**Tmem168 Transmembrane protein 168, Rattus norvegicus**

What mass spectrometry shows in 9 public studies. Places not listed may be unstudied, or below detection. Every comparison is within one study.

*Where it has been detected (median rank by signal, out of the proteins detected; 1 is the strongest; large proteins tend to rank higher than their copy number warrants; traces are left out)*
- prostate [#2000 of 3900 (1 study)]
- cardiomyocytes [#3300 of 5500 (1 study)]
- neurointermediate lobe of pituitary [#4300 of 7800 (1 study)]
- bone marrow mesenchymal stromal cells [#4200 of 7300 (1 study)]
- glomerulus [#4000 of 6200 (1 study)]
- INS-1E cells [#5100 of 10000 (1 study)]
- NR8383 cells [#3900 of 6000 (1 study)]

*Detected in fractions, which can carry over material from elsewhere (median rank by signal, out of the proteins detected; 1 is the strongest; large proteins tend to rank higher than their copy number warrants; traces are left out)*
- L6 myoblasts, membranes [#1400 of 6200 (1 study)]

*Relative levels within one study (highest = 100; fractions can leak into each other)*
- fractions of INS-1E cells: membranes 100, whole 39, nucleus 25, cytoplasm 10

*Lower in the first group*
- angiotumoroids of primary rat breast tumor cells co-cultured with adipose-derived microvascular fragments in low-attachment culture vs spheroids of rat adipose-derived microvascular fragments grown in low-attachment culture | angiotumoroid (tumor cells plus microvascular fragments) vs microvascular fragment spheroid | 2× (n=4)

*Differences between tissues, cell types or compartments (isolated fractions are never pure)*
- Rattus norvegicus INS-1E cells | cytoplasm vs total lysate | 4.2× lower (n=3)
- Rattus norvegicus INS-1E cells | membrane fraction vs total lysate | 2.1× higher (n=3)
- Rattus norvegicus INS-1E cells | nucleus vs total lysate | 1.5× lower (n=3)